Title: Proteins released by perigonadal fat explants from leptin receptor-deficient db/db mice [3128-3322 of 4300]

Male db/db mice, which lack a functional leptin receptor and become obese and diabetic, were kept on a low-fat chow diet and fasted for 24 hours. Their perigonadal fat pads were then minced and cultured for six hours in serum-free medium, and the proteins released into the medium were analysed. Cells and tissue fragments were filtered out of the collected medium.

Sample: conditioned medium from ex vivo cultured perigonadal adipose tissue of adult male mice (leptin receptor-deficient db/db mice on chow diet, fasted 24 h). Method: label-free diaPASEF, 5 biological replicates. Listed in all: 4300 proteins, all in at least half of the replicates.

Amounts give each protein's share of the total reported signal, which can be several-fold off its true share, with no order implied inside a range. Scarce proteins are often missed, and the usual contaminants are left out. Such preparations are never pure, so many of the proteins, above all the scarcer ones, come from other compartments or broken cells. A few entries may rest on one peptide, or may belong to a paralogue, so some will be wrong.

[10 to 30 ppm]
  Abitram – Protein Abitram [Q80ZQ9] — annotated in: nucleus and cell projection
  Acsl4 – Long-chain-fatty-acid--CoA ligase 4 [Q9QUJ7] — annotated in: mitochondrion and peroxisome
  Adarb1 – Double-stranded RNA-specific editase 1 [Q91ZS8] — annotated in: nucleus and nucleolus
  Ago1 – Protein argonaute-1 [Q8CJG1] — annotated in: cytoplasm and p-body
  Aif1l – Allograft inflammatory factor 1-like [Q9EQX4] — annotated in: cytoplasm and cytoskeleton
  Akap9 – A-kinase anchor protein 9 [Q70FJ1] — annotated in: Golgi and cytoplasm
  Ankmy2 – Ankyrin repeat and MYND domain-containing protein 2 [Q3TPE9] — annotated in: cell projection and cilium
  Ankrd44 – Serine/threonine-protein phosphatase 6 regulatory ankyrin repeat subunit B [B2RXR6]
  Ankrd49 – Ankyrin repeat domain-containing protein 49 [Q8VE42] — annotated in: nucleus
  Apmap – Adipocyte plasma membrane-associated protein [Q9D7N9] — annotated in: membrane
  Apoc3 – Apolipoprotein C-III [P33622] — annotated in: secreted
  Arfgap2 – ADP-ribosylation factor GTPase-activating protein 2 [Q99K28] — annotated in: cytoplasm and Golgi
  Arsa – Arylsulfatase A [P50428] — annotated in: endoplasmic reticulum and lysosome
  Atad3a – ATPase family AAA domain-containing protein 3A [Q925I1] — annotated in: mitochondrion
  Ate1 – Arginyl-tRNA--protein transferase 1 [Q9Z2A5] — annotated in: nucleus and cytoplasm
  Atp6v0d1 – V-type proton ATPase subunit d 1 [P51863] — annotated in: membrane and lysosome
  Aven – Cell death regulator Aven [Q9D9K3] — annotated in: endomembrane system
  Bag4 – BAG family molecular chaperone regulator 4 [Q8CI61] — annotated in: cytoplasm
  Bcl7b – B-cell CLL/lymphoma 7 protein family member B [Q921K9]
  Bloc1s3 – Biogenesis of lysosome-related organelles complex 1 subunit 3 [Q5U5M8] — annotated in: cytoplasm
  Bloc1s4 – Biogenesis of lysosome-related organelles complex 1 subunit 4 [Q8VED2] — annotated in: cytoplasm
  Brcc3 – Lys-63-specific deubiquitinase BRCC36 [P46737] — annotated in: nucleus and cytoplasm
  Cad – Multifunctional protein CAD [B2RQC6] — annotated in: cytoplasm and nucleus
  Calcoco1 – Calcium-binding and coiled-coil domain-containing protein 1 [Q8CGU1] — annotated in: cytoplasm and nucleus
  Castor2 – Cytosolic arginine sensor for mTORC1 subunit 2 [Q8CAB8] — annotated in: cytoplasm and cytosol
  Cblb – E3 ubiquitin-protein ligase CBL-B [Q3TTA7] — annotated in: cytoplasm
  Cbr4 – 3-oxoacyl-[acyl-carrier-protein] reductase [Q91VT4] — annotated in: mitochondrion
  Cc2d1b – Coiled-coil and C2 domain-containing protein 1B [Q8BRN9] — annotated in: nucleus
  Cd81 – CD81 antigen [P35762] — annotated in: cell membrane and basolateral cell membrane
  Cebpa – CCAAT/enhancer-binding protein alpha [P53566] — annotated in: nucleus and nucleolus
  Cidec – Lipid transferase CIDEC [P56198] — annotated in: lipid droplet and endoplasmic reticulum
  Ckap5 – Cytoskeleton-associated protein 5 [A2AGT5] — annotated in: cytoplasm and cytoskeleton
  Clmn – Calmin [Q8C5W0] — annotated in: membrane and cytoplasm
  Clpb – Mitochondrial disaggregase [Q60649] — annotated in: mitochondrion
  Coa5 – Cytochrome c oxidase assembly factor 5 [Q99M07]
  Cog1 – Conserved oligomeric Golgi complex subunit 1 [Q9Z160] — annotated in: Golgi
  Col5a2 – Collagen alpha-2(V) chain [Q3U962] — annotated in: secreted and extracellular space
  Cox7a2 – Cytochrome c oxidase subunit 7A2, mitochondrial [P48771] — annotated in: mitochondrion
  Crlf3 – Cytokine receptor-like factor 3 [Q9Z2L7] — annotated in: cytoplasm
  Crym – Ketimine reductase mu-crystallin [O54983] — annotated in: cytoplasm
  Cryzl2 – Quinone oxidoreductase-like protein 2 [Q3UNZ8]
  Csrp2 – Cysteine and glycine-rich protein 2 [P97314] — annotated in: nucleus
  Ctdp1 – RNA polymerase II subunit A C-terminal domain phosphatase [Q7TSG2] — annotated in: nucleus and cytoplasm
  Ctnnd1 – Catenin delta-1 [P30999] — annotated in: cell junction and adherens junction
  Ddx39a – ATP-dependent RNA helicase DDX39A [Q8VDW0] — annotated in: nucleus and cytoplasm
  Dhrs11 – Dehydrogenase/reductase SDR family member 11 [Q3U0B3] — annotated in: secreted
  Diaph2 – Protein diaphanous homolog 2 [O70566]
  Dnm1 – Dynamin-1 [P39053] — annotated in: cell membrane and membrane
  Dpcd – Protein DPCD [Q8BPA8]
  Dpp4 – Dipeptidyl peptidase 4 [P28843] — annotated in: secreted and cell membrane
  Efna1 – Ephrin-A1 [P52793] — annotated in: cell membrane and secreted
  Efr3a – Protein EFR3 homolog A [Q8BG67] — annotated in: cell membrane and cytoplasm
  Eif2b1 – Translation initiation factor eIF2B subunit alpha [Q99LC8] — annotated in: cytoplasm and cytosol
  Epg5 – Ectopic P granules protein 5 homolog [Q80TA9] — annotated in: cytoplasm and perinuclear region
  Eri3 – ERI1 exoribonuclease 3 [Q8C460]
  Exoc4 – Exocyst complex component 4 [O35382] — annotated in: midbody and midbody ring
  Exoc5 – Exocyst complex component 5 [Q3TPX4] — annotated in: cytoplasm and midbody
  Exosc2 – Exosome complex component RRP4 [Q8VBV3] — annotated in: cytoplasm and nucleus
  Exosc8 – Exosome complex component RRP43 [Q9D753] — annotated in: cytoplasm and nucleus
  Exosc9 – Exosome complex component RRP45 [Q9JHI7] — annotated in: cytoplasm and nucleus
  F8a1 – 40-kDa huntingtin-associated protein [Q00558] — annotated in: cytoplasm and nucleus
  Faf2 – FAS-associated factor 2 [Q3TDN2] — annotated in: cytoplasm and lipid droplet
  Fam91a1 – Protein FAM91A1 [Q3UVG3] — annotated in: Golgi and cytoplasmic vesicle
  Fcn1 – Ficolin-1 [O70165] — annotated in: secreted and cell membrane
  Fgfrl1 – Fibroblast growth factor receptor-like 1 [Q91V87] — annotated in: cell membrane
  Fyb1 – FYN-binding protein 1 [O35601] — annotated in: cytoplasm and nucleus
  Fyco1 – FYVE and coiled-coil domain-containing protein 1 [Q8VDC1] — annotated in: cytoplasmic vesicle and autophagosome
  Galnt2 – Polypeptide N-acetylgalactosaminyltransferase 2 [Q6PB93] — annotated in: Golgi and secreted
  Galt – Galactose-1-phosphate uridylyltransferase [Q03249]
  Gatad2b – Transcriptional repressor p66-beta [Q8VHR5] — annotated in: nucleus and chromosome
  Gba1 – Lysosomal acid glucosylceramidase [P17439] — annotated in: lysosome
  Gcn1 – Stalled ribosome sensor GCN1 [E9PVA8] — annotated in: cytoplasm
  Gipc1 – PDZ domain-containing protein GIPC1 [Q9Z0G0] — annotated in: cytoplasm and membrane
  Git1 – ARF GTPase-activating protein GIT1 [Q68FF6] — annotated in: cytoplasm and presynapse
  Glyr1 – Cytokine-like nuclear factor N-PAC [Q922P9] — annotated in: nucleus and chromosome
  Gstt3 – Glutathione S-transferase theta-3 [Q99L20] — annotated in: cytoplasm
  Gtpbp1 – GTP-binding protein 1 [O08582] — annotated in: cytoplasm
  H2-K1 – H-2 class I histocompatibility antigen, K-K alpha chain [P04223] — annotated in: membrane
  Hddc3 – Guanosine-3',5'-bis(diphosphate) 3'-pyrophosphohydrolase MESH1 [Q9D114]
  Hdgfl3 – Hepatoma-derived growth factor-related protein 3 [Q9JMG7] — annotated in: nucleus
  Hnrnpul1 – Heterogeneous nuclear ribonucleoprotein U-like protein 1 [Q8VDM6] — annotated in: nucleus
  Iigp1 – Interferon-inducible GTPase 1 [Q9QZ85] — annotated in: cytoplasm and nucleus
  Il16 – Pro-interleukin-16 [O54824] — annotated in: secreted and cytoplasm
  Impdh1 – Inosine-5'-monophosphate dehydrogenase 1 [P50096] — annotated in: cytoplasm and nucleus
  Impdh2 – Inosine-5'-monophosphate dehydrogenase 2 [P24547] — annotated in: cytoplasm and nucleus
  Isg15 – Ubiquitin-like protein ISG15 [Q64339] — annotated in: cytoplasm and secreted
  Jmjd7 – Bifunctional peptidase and (3S)-lysyl hydroxylase Jmjd7 [P0C872] — annotated in: nucleus and cytoplasm
  Kdsr – 3-ketodihydrosphingosine reductase [Q6GV12] — annotated in: endoplasmic reticulum
  Kif2a – Kinesin-like protein KIF2A [P28740] — annotated in: cytoplasm and cytoskeleton
  Krt7 – Keratin, type II cytoskeletal 7 [Q9DCV7]
  Lancl2 – LanC-like protein 2 [Q9JJK2] — annotated in: nucleus and cytoplasm
  Larp4b – La-related protein 4B [Q6A0A2] — annotated in: cytoplasm and cytosol
  Lifr – Leukemia inhibitory factor receptor [P42703] — annotated in: cell membrane and secreted
  Lrba – Lipopolysaccharide-responsive and beige-like anchor protein [Q9ESE1] — annotated in: cell membrane and endoplasmic reticulum
  Lrrn4 – Leucine-rich repeat neuronal protein 4 [P59383] — annotated in: membrane
  Man1a1 – Mannosyl-oligosaccharide 1,2-alpha-mannosidase IA [P45700] — annotated in: Golgi
  Man2a1 – Alpha-mannosidase 2 [P27046] — annotated in: Golgi
  Map7 – Ensconsin [O88735] — annotated in: cytoplasm and perinuclear region
  Mb – Myoglobin [P04247] — annotated in: cytoplasm and sarcoplasm
  Me2 – NAD-dependent malic enzyme, mitochondrial [Q99KE1] — annotated in: mitochondrion
  Mettl26 – Methyltransferase-like 26 [Q9DCS2]
  Mink1 – Misshapen-like kinase 1 [Q9JM52] — annotated in: cytoplasm and postsynaptic density
  Minpp1 – Multiple inositol polyphosphate phosphatase 1 [Q9Z2L6] — annotated in: endoplasmic reticulum and secreted
  Mlec – Malectin [Q6ZQI3] — annotated in: endoplasmic reticulum
  Mlycd – Malonyl-CoA decarboxylase, mitochondrial [Q99J39] — annotated in: cytoplasm and mitochondrion
  Mms19 – MMS19 nucleotide excision repair protein homolog [Q9D071] — annotated in: nucleus and cytoplasm
  Mocs3 – Adenylyltransferase and sulfurtransferase MOCS3 [A2BDX3] — annotated in: cytoplasm and cytosol
  Mon2 – Protein MON2 homolog [Q80TL7] — annotated in: early endosome membrane
  Mrpl19 – Large ribosomal subunit protein bL19m [Q9D338] — annotated in: mitochondrion
  Mrpl28 – Large ribosomal subunit protein bL28m [Q9D1B9] — annotated in: mitochondrion
  Mtm1 – Myotubularin [Q9Z2C5] — annotated in: cytoplasm and cell membrane
  Mturn – Maturin [Q8CGA4] — annotated in: cytoplasm
  Myl9 – Myosin regulatory light polypeptide 9 [Q9CQ19] — annotated in: cytoplasm and cytoskeleton
  Myo18a – Unconventional myosin-XVIIIa [Q9JMH9] — annotated in: Golgi and cytoplasm
  Ncf2 – Neutrophil cytosol factor 2 [O70145] — annotated in: cytoplasm
  Negr1 – Neuronal growth regulator 1 [Q80Z24] — annotated in: cell membrane
  Ngp – Neutrophilic granule protein [O08692] — annotated in: secreted and cytoplasmic granule
  Nop56 – Nucleolar protein 56 [Q9D6Z1] — annotated in: nucleus and nucleolus
  Nqo1 – NAD(P)H dehydrogenase [quinone] 1 [Q64669] — annotated in: cytoplasm and cytosol
  Nrip2 – Nuclear receptor-interacting protein 2 [Q9JHR9] — annotated in: nucleus
  Oga – Protein O-GlcNAcase [Q9EQQ9] — annotated in: cytoplasm and nucleus
  Osgep – tRNA N6-adenosine threonylcarbamoyltransferase [Q8BWU5] — annotated in: cytoplasm and nucleus
  Papss1 – Bifunctional 3'-phosphoadenosine 5'-phosphosulfate synthase 1 [Q60967]
  Pcid2 – PCI domain-containing protein 2 [Q8BFV2] — annotated in: cytoplasm and nucleus
  Pde12 – 2',5'-phosphodiesterase 12 [Q3TIU4] — annotated in: mitochondrion
  Pdgfrb – Platelet-derived growth factor receptor beta [P05622] — annotated in: cell membrane and cytoplasmic vesicle
  Pgm2l1 – Glucose 1,6-bisphosphate synthase [Q8CAA7] — annotated in: cytoplasm and cytosol
  Phospho1 – Phosphoethanolamine/phosphocholine phosphatase [Q8R2H9] — annotated in: extracellular vesicle
  Pmpcb – Mitochondrial-processing peptidase subunit beta [Q9CXT8] — annotated in: mitochondrion
  Polr2e – DNA-directed RNA polymerases I, II, and III subunit RPABC1 [Q80UW8] — annotated in: nucleus and nucleolus
  Ppl – Periplakin [Q9R269] — annotated in: cell junction and desmosome
  Ppp1r3a – Protein phosphatase 1 regulatory subunit 3A [Q99MR9] — annotated in: membrane
  Ppp4r3a – Serine/threonine-protein phosphatase 4 regulatory subunit 3A [Q6P2K6] — annotated in: cytoplasm and cytoskeleton
  Ptk7 – Inactive tyrosine-protein kinase 7 [Q8BKG3] — annotated in: membrane and cell junction
  Rab3gap2 – Rab3 GTPase-activating protein non-catalytic subunit [Q8BMG7] — annotated in: cytoplasm and endoplasmic reticulum
  Rab8b – Ras-related protein Rab-8B [P61028] — annotated in: cell membrane and cytoplasmic vesicle
  Rabepk – Rab9 effector protein with kelch motifs [Q8VCH5] — annotated in: cytoplasm and endosome membrane
  Rasef – Ras and EF-hand domain-containing protein homolog [Q5RI75] — annotated in: cytoplasm and perinuclear region
  Rbbp5 – Retinoblastoma-binding protein 5 [Q8BX09] — annotated in: nucleus
  Rbm22 – Pre-mRNA-splicing factor RBM22 [Q8BHS3] — annotated in: nucleus and cytoplasm
  Rbm39 – RNA-binding protein 39 [Q8VH51] — annotated in: nucleus
  Rhog – Rho-related GTP-binding protein RhoG [P84096] — annotated in: cell membrane
  Rhpn2 – Rhophilin-2 [Q8BWR8] — annotated in: cytoplasm and perinuclear region
  Ripk2 – Receptor-interacting serine/threonine-protein kinase 2 [P58801] — annotated in: cytoplasm and cell membrane
  Rufy3 – Protein RUFY3 [Q9D394] — annotated in: cytoplasm and endomembrane system
  Sbf1 – Myotubularin-related protein 5 [Q6ZPE2] — annotated in: cytoplasm and perinuclear region
  Sco1 – Protein SCO1 homolog, mitochondrial [Q5SUC9] — annotated in: mitochondrion
  Sec61b – Protein transport protein Sec61 subunit beta [Q9CQS8] — annotated in: endoplasmic reticulum
  Selenoo – Protein adenylyltransferase SelO, mitochondrial [Q9DBC0] — annotated in: mitochondrion
  Serpine2 – Glia-derived nexin [Q07235] — annotated in: secreted and extracellular space
  Sh2b1 – SH2B adapter protein 1 [Q91ZM2] — annotated in: cytoplasm and membrane
  Sike1 – Suppressor of IKBKE 1 [Q9CPR7] — annotated in: cytoplasm
  Slain2 – SLAIN motif-containing protein 2 [Q8CI08] — annotated in: cytoplasm and cytoskeleton
  Slpi – Antileukoproteinase [P97430] — annotated in: secreted
  Smpdl3b – Acid sphingomyelinase-like phosphodiesterase 3b [P58242] — annotated in: secreted and cell membrane
  Smug1 – Single-strand selective monofunctional uracil DNA glycosylase [Q6P5C5] — annotated in: nucleus
  Snap47 – Synaptosomal-associated protein 47 [Q8R570] — annotated in: endomembrane system and cytoplasm
  Snrpb2 – U2 small nuclear ribonucleoprotein B'' [Q9CQI7] — annotated in: nucleus
  Snrpd2 – Small nuclear ribonucleoprotein Sm D2 [P62317] — annotated in: cytoplasm and cytosol
  Snrpf – Small nuclear ribonucleoprotein F [P62307] — annotated in: cytoplasm and cytosol
  Spryd4 – SPRY domain-containing protein 4 [Q91WK1]
  Spta1 – Spectrin alpha chain, erythrocytic 1 [P08032] — annotated in: cytoplasm and cytoskeleton
  Srrm1 – Serine/arginine repetitive matrix protein 1 [Q52KI8] — annotated in: nucleus
  Srsf10 – Serine/arginine-rich splicing factor 10 [Q9R0U0] — annotated in: nucleus
  Stim1 – Stromal interaction molecule 1 [P70302] — annotated in: cell membrane and endoplasmic reticulum
  Strn4 – Striatin-4 [P58404] — annotated in: cytoplasm and membrane
  Stx18 – Syntaxin-18 [Q8VDS8] — annotated in: endoplasmic reticulum and Golgi
  Swi5 – DNA repair protein SWI5 homolog [Q8K3D3] — annotated in: nucleus
  Taco1 – Translational activator of cytochrome c oxidase 1 [Q8K0Z7] — annotated in: mitochondrion
  Taok1 – Serine/threonine-protein kinase TAO1 [Q5F2E8] — annotated in: cytoplasm
  Tardbp – TAR DNA-binding protein 43 [Q921F2] — annotated in: nucleus and cytoplasm
  Tgfb1i1 – Transforming growth factor beta-1-induced transcript 1 protein [Q62219] — annotated in: cell junction and focal adhesion
  Thg1l – Probable tRNA(His) guanylyltransferase [Q9CY52] — annotated in: cytoplasm and mitochondrion
  Tmco1 – Calcium load-activated calcium channel [Q921L3] — annotated in: endoplasmic reticulum and Golgi
  Tmem254 – Transmembrane protein 254 [P0DN89] — annotated in: membrane
  Tmem263 – Transmembrane protein 263 [Q9DAM7] — annotated in: membrane
  Tnfrsf1a – Tumor necrosis factor receptor superfamily member 1A [P25118] — annotated in: cell membrane and Golgi
  Tns2 – Tensin-2 [Q8CGB6] — annotated in: cell junction and focal adhesion
  Tor1aip2 – Torsin-1A-interacting protein 2, isoform IFRG15 [Q9ER81]
  Trim32 – E3 ubiquitin-protein ligase TRIM32 [Q8CH72] — annotated in: cytoplasm
  Trim47 – E3 ubiquitin-protein ligase TRIM47 [Q8C0E3] — annotated in: cytoplasm and nucleus
  Trir – Telomerase RNA component interacting RNase [Q9D735]
  Ttc39c – Tetratricopeptide repeat protein 39C [Q8VE09]
  Tubgcp2 – Gamma-tubulin complex component 2 [Q921G8] — annotated in: cytoplasm and cytoskeleton
  Ubap2 – Ubiquitin-associated protein 2 [Q91VX2] — annotated in: nucleus and chromosome
  Uckl1 – Uridine-cytidine kinase-like 1 [Q91YL3] — annotated in: cytoplasm and nucleus
  Umps – Uridine 5'-monophosphate synthase [P13439]
  Uqcc2 – Ubiquinol-cytochrome c reductase complex assembly factor 2 [Q9CQY6] — annotated in: mitochondrion
  Vps37a – Vacuolar protein sorting-associated protein 37A [Q8CHS8] — annotated in: late endosome membrane and nucleus
  Vwa1 – von Willebrand factor A domain-containing protein 1 [Q8R2Z5] — annotated in: secreted and extracellular space
  Xpot – Exportin-T [Q9CRT8] — annotated in: nucleus and cytoplasm
  Xrn2 – 5'-3' exoribonuclease 2 [Q9DBR1] — annotated in: nucleus and nucleolus
  Yap1 – Transcriptional coactivator YAP1 [P46938] — annotated in: cytoplasm and nucleus
  Yif1b – Protein YIF1B [Q9CX30] — annotated in: endoplasmic reticulum and Golgi
  Znf638 – Zinc finger protein 638 [Q61464] — annotated in: nucleus